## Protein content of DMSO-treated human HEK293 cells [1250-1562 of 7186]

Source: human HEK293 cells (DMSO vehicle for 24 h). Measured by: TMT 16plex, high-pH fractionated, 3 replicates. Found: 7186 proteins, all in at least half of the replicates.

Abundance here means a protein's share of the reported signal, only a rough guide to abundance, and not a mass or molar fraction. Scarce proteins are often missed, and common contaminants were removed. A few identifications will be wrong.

Rank	Gene	Protein id	Share (%)
1250	MAP2K2	P36507	0.021
1251	FERMT2	Q96AC1	0.021
1252	ITGA6	P23229	0.021
1253	BAG2	O95816	0.021
1254	TDRD7	Q8NHU6	0.021
1255	RAD21	O60216	0.021
1256	ZC3H14	G3V256	0.021
1257	SEPTIN11	Q9NVA2	0.021
1258	CMTR1	Q8N1G2	0.021
1259	PMPCB	O75439	0.021
1260	STT3A	P46977	0.021
1261	LYAR	Q9NX58	0.021
1262	ARMC6	Q6NXE6	0.021
1263	TACC3	Q9Y6A5	0.021
1264	STRBP	Q96SI9	0.021
1265	PLRG1	O43660	0.021
1266	HIP1R	O75146	0.021
1267	MACROH2A2	Q9P0M6	0.021
1268	ATP6V1B2	P21281	0.021
1269	NEFM	P07197	0.021
1270	PELP1	Q8IZL8	0.021
1271	ATP5PO	P48047	0.021
1272	NAP1L4	Q99733	0.021
1273	IPO4	Q8TEX9	0.021
1274	SEC23A	Q15436	0.021
1275	EIF2B3	Q9NR50	0.021
1276	NUCB1	Q02818	0.021
1277	XAB2	Q9HCS7	0.021
1278	PLOD2	O00469	0.021
1279	PPIF	P30405	0.021
1280	CAB39	Q9Y376	0.021
1281	RACGAP1	Q9H0H5	0.021
1282	SLC1A5	Q15758	0.021
1283	UBE3C	Q15386	0.021
1284	TASOR	Q9UK61	0.021
1285	ARFGEF1	Q9Y6D6	0.021
1286	SGTA	O43765	0.021
1287	SETDB1	Q15047	0.021
1288	GRIPAP1	Q4V328	0.021
1289	DDX20	Q9UHI6	0.021
1290	APEX1	P27695	0.021
1291	NOL8	Q76FK4	0.021
1292	ANXA11	P50995	0.021
1293	SYNRG	Q9UMZ2	0.021
1294	DLST	P36957	0.021
1295	PRDX4	Q13162	0.021
1296	GGCT	O75223	0.021
1297	MCTS1	Q9ULC4	0.021
1298	NOP14	P78316	0.021
1299	CORO7	P57737	0.021
1300	NEDD1	Q8NHV4	0.021
1301	EEF1A2	Q05639	0.021
1302	PDHB	P11177	0.021
1303	RPL36A	P83881	0.021
1304	TSNAX	Q99598	0.021
1305	MYL6	G8JLA2	0.02
1306	PPWD1	Q96BP3	0.02
1307	SNX5	Q9Y5X3	0.02
1308	MIF	P14174	0.02
1309	ADRM1	Q16186	0.02
1310	THADA	Q6YHU6	0.02
1311	KPNA6	O60684	0.02
1312	MARK2	Q7KZI7	0.02
1313	NVL	O15381	0.02
1314	ARPC5	O15511	0.02
1315	RPL36	Q9Y3U8	0.02
1316	BTF3L4	Q96K17	0.02
1317	SYK	P43405	0.02
1318	ATXN2	A0A2R8Y7E6	0.02
1319	RABL6	Q3YEC7	0.02
1320	ATAD3B	Q5T9A4	0.02
1321	GALNT2	Q10471	0.02
1322	ATP5F1C	P36542	0.02
1323	FAM114A2	Q9NRY5	0.02
1324	ABR	Q12979	0.02
1325	ANP32A	P39687	0.02
1326	AGK	Q53H12	0.02
1327	LMO7	Q8WWI1	0.02
1328	MRPS27	Q92552	0.02
1329	VPS4A	Q9UN37	0.02
1330	NCAPD3	P42695	0.02
1331	XPNPEP1	Q9NQW7	0.02
1332	GNB2	P62879	0.02
1333	TRMT10C	Q7L0Y3	0.02
1334	IDI1	Q13907	0.02
1335	IQGAP3	Q86VI3	0.02
1336	ANKLE2	Q86XL3	0.02
1337	MYEF2	Q9P2K5	0.02
1338	ACBD3	Q9H3P7	0.02
1339	PPAT	Q06203	0.02
1340	HLA-A	P04439	0.02
1341	RAB7A	P51149	0.02
1342	CLPTM1	O96005	0.02
1343	PLCG1	P19174	0.02
1344	KIF2C	Q99661	0.02
1345	RADX	Q6NSI4	0.02
1346	PUS7	Q96PZ0	0.02
1347	CHD8	Q9HCK8	0.02
1348	CSNK2B	P67870	0.02
1349	P4HA2	O15460	0.02
1350	TMF1	P82094	0.02
1351	PMPCA	Q10713	0.02
1352	RAB8A	P61006	0.02
1353	RPL27A	P46776	0.02
1354	SEC23B	Q15437	0.02
1355	TBCD	Q9BTW9	0.02
1356	DPYSL5	Q9BPU6	0.02
1357	WASHC5	Q12768	0.02
1358	HELLS	Q9NRZ9	0.02
1359	NT5DC1	Q5TFE4	0.02
1360	POLR3A	O14802	0.02
1361	SCYL2	Q6P3W7	0.02
1362	PPP4R3A	Q6IN85	0.02
1363	CD44	P16070	0.02
1364	IQGAP2	Q13576	0.02
1365	PDAP1	Q13442	0.02
1366	WDR43	Q15061	0.02
1367	ACADVL	P49748	0.02
1368	DNAJC2	Q99543	0.02
1369	RFC2	P35250	0.02
1370	DARS2	Q6PI48	0.02
1371	CLASP2	E7ERI8	0.02
1372	COPS2	P61201	0.02
1373	TTC1	Q99614	0.02
1374	FKBP3	Q00688	0.02
1375	SNRPF	P62306	0.02
1376	ARHGAP35	Q9NRY4	0.02
1377	RBM22	Q9NW64	0.02
1378	PSMD14	O00487	0.02
1379	SNRPA1	P09661	0.02
1380	PSMB2	P49721	0.02
1381	PSMD10	O75832	0.02
1382	DENND4C	Q5VZ89	0.02
1383	CAMSAP1	Q5T5Y3	0.02
1384	OCRL	Q01968	0.02
1385	GYS1	P13807	0.02
1386	ERP29	P30040	0.02
1387	NAXE	Q8NCW5	0.02
1388	ILK	Q13418	0.02
1389	NDUFA10	O95299	0.02
1390	HEXA	P06865	0.02
1391	PFKL	P17858	0.02
1392	AKAP13	Q12802	0.019
1393	LLGL1	Q15334	0.019
1394	PLS1	Q14651	0.019
1395	PRPSAP2	O60256	0.019
1396	SUGT1	Q9Y2Z0	0.019
1397	OXCT1	P55809	0.019
1398	SLC3A2	P08195	0.019
1399	EXOC5	O00471	0.019
1400	CGN	Q9P2M7	0.019
1401	NOC3L	Q8WTT2	0.019
1402	PEPD	P12955	0.019
1403	AHCTF1	Q8WYP5	0.019
1404	PPP4R1	Q8TF05	0.019
1405	PAXBP1	Q9Y5B6	0.019
1406	PPP1R7	Q15435	0.019
1407	SORT1	Q99523	0.019
1408	KLC4	Q9NSK0	0.019
1409	EXOC3	O60645	0.019
1410	KDM1A	O60341	0.019
1411	PRKAA1	Q13131	0.019
1412	PKP2	Q99959	0.019
1413	EPCAM	P16422	0.019
1414	NLN	Q9BYT8	0.019
1415	CPSF2	Q9P2I0	0.019
1416	CPSF1	Q10570	0.019
1417	RBM39	Q14498	0.019
1418	CIT	O14578	0.019
1419	PSMA3	P25788	0.019
1420	MAT2A	P31153	0.019
1421	PARN	O95453	0.019
1422	GTF2F2	P13984	0.019
1423	CAT	P04040	0.019
1424	CPSF3	Q9UKF6	0.019
1425	HM13	Q8TCT9	0.019
1426	HMMR	O75330	0.019
1427	RPL38	P63173	0.019
1428	SFXN1	Q9H9B4	0.019
1429	HMGA2	P52926	0.019
1430	PRIM2	P49643	0.019
1431	ARHGEF12	Q9NZN5	0.019
1432	VPS26A	O75436	0.019
1433	HERC5	Q9UII4	0.019
1434	LASP1	Q14847	0.019
1435	NDUFA9	Q16795	0.019
1436	NXF1	Q9UBU9	0.019
1437	PHF6	Q8IWS0	0.019
1438	EIF3F	O00303	0.019
1439	NDUFS2	O75306	0.019
1440	TTF2	Q9UNY4	0.019
1441	RPL31	P62899	0.019
1442	THOC5	Q13769	0.019
1443	CHAMP1	Q96JM3	0.019
1444	MAP3K7	O43318	0.019
1445	ABCC1	P33527	0.019
1446	TMX3	Q96JJ7	0.019
1447	LTV1	Q96GA3	0.019
1448	PAPOLA	P51003	0.019
1449	ASPH	Q12797	0.019
1450	RBM4	Q9BWF3	0.019
1451	DPYSL3	Q14195	0.019
1452	NOL10	Q9BSC4	0.019
1453	EIF1	P41567	0.019
1454	PSPC1	Q8WXF1	0.019
1455	COPS5	Q92905	0.019
1456	CBX1	P83916	0.019
1457	GATAD2A	Q86YP4	0.019
1458	ZNF622	Q969S3	0.019
1459	KIF21A	Q7Z4S6	0.019
1460	PALLD	Q8WX93	0.019
1461	COLGALT1	Q8NBJ5	0.019
1462	ANP32E	Q9BTT0	0.019
1463	RANBP3	B7Z7F3	0.019
1464	ACOX1	Q15067	0.019
1465	UAP1	Q16222	0.019
1466	GCLC	P48506	0.019
1467	GNPDA1	P46926	0.019
1468	FKBP15	Q5T1M5	0.019
1469	PSME3IP1	Q9GZU8	0.019
1470	ANXA7	P20073	0.019
1471	UBQLN1	Q9UMX0	0.019
1472	PPIL1	Q9Y3C6	0.019
1473	PDCD4	Q53EL6	0.019
1474	DAZAP1	Q96EP5	0.019
1475	PWP1	Q13610	0.019
1476	NPC2	P61916	0.019
1477	RFC5	P40937	0.019
1478	VPS29	Q9UBQ0	0.019
1479	NIFK	Q9BYG3	0.018
1480	AHCYL1	O43865	0.018
1481	HIP1	O00291	0.018
1482	HSDL2	Q6YN16	0.018
1483	SEC13	P55735	0.018
1484	PAPSS2	O95340	0.018
1485	RAP1B	P61224	0.018
1486	NBN	O60934	0.018
1487	STXBP2	Q15833	0.018
1488	SARNP	P82979	0.018
1489	CDC40	O60508	0.018
1490	MRPL45	Q9BRJ2	0.018
1491	TXLNG	Q9NUQ3	0.018
1492	ZMYM4	Q5VZL5	0.018
1493	RPL14	P50914	0.018
1494	TM9SF3	Q9HD45	0.018
1495	RPL37A	P61513	0.018
1496	EXOC7	Q9UPT5	0.018
1497	NIBAN2	Q96TA1	0.018
1498	TK1	P04183	0.018
1499	CDC42BPB	Q9Y5S2	0.018
1500	CDKAL1	Q5VV42	0.018
1501	VPS35L	Q7Z3J2	0.018
1502	SCYL1	Q96KG9	0.018
1503	PSMB7	Q99436	0.018
1504	DNAJC8	O75937	0.018
1505	NHLRC2	Q8NBF2	0.018
1506	CYFIP2	Q96F07	0.018
1507	STK4	Q13043	0.018
1508	SNU13	A0A3B3IUA2	0.018
1509	RB1	P06400	0.018
1510	CPT2	P23786	0.018
1511	LSM14A	Q8ND56	0.018
1512	TIMM50	Q3ZCQ8	0.018
1513	BRIX1	Q8TDN6	0.018
1514	SRRM1	Q8IYB3	0.018
1515	SPECC1	Q5M775	0.018
1516	STOML2	Q9UJZ1	0.018
1517	SERPINB1	P30740	0.018
1518	UBE2L3	P68036	0.018
1519	NSRP1	Q9H0G5	0.018
1520	PUM3	Q15397	0.018
1521	EGLN1	Q9GZT9	0.018
1522	AKAP8	O43823	0.018
1523	NAPG	Q99747	0.018
1524	MPI	P34949	0.018
1525	CSTF2T	Q9H0L4	0.018
1526	STUB1	Q9UNE7	0.018
1527	WDR18	Q9BV38	0.018
1528	ARFGAP2	Q8N6H7	0.018
1529	VAC14	Q08AM6	0.018
1530	PSMB5	P28074	0.018
1531	FN1	P02751	0.018
1532	VTA1	Q9NP79	0.018
1533	TMEM214	Q6NUQ4	0.018
1534	GFM1	Q96RP9	0.018
1535	PKN1	Q16512	0.018
1536	CCZ1B/CCZ1	P86790	0.018
1537	SLFN11	Q7Z7L1	0.018
1538	TANC1	Q9C0D5	0.018
1539	CAMK2D	Q13557	0.018
1540	PWP2	Q15269	0.018
1541	ARID4B	Q4LE39	0.018
1542	PIK3C3	Q8NEB9	0.018
1543	AMPD2	Q01433	0.018
1544	ATP5PB	P24539	0.018
1545	DIP2B	Q9P265	0.018
1546	INTS1	Q8N201	0.018
1547	ERLIN2	O94905	0.018
1548	EIF2B4	Q9UI10	0.018
1549	RPRD2	Q5VT52	0.018
1550	CERT1	Q9Y5P4	0.018
1551	ERP44	Q9BS26	0.018
1552	GEMIN4	P57678	0.018
1553	NAA35	Q5VZE5	0.018
1554	VCPIP1	Q96JH7	0.018
1555	ZW10	O43264	0.018
1556	IGF2BP2	Q9Y6M1	0.018
1557	DYNC1LI2	O43237	0.018
1558	DNAJC9	Q8WXX5	0.018
1559	SCAF8	Q9UPN6	0.018
1560	POGZ	Q7Z3K3	0.018
1561	GTPBP1	O00178	0.018
1562	ALDH3A2	P51648	0.018